# GMFG (Glia maturation factor gamma), Bos taurus

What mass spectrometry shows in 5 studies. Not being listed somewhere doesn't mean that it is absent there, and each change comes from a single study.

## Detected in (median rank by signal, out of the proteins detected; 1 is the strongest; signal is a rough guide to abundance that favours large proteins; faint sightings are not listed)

- milk somatic cells: rank 260 of 1500 (1 study)
- submandibular gland: rank 670 of 3100 (1 study)
- peripheral blood lymphocytes: rank 590 of 1900 (1 study)
- testis: rank 2800 of 4400 (1 study)
- kidney: rank 3400 of 5200 (1 study)

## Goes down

- peripheral blood lymphocytes of cows whose calves had bovine neonatal pancytopenia (immune deviant phenotype); pokeweed mitogen (48 h) vs unstimulated, in BNP immune deviant cows: 2.3-fold (n=2)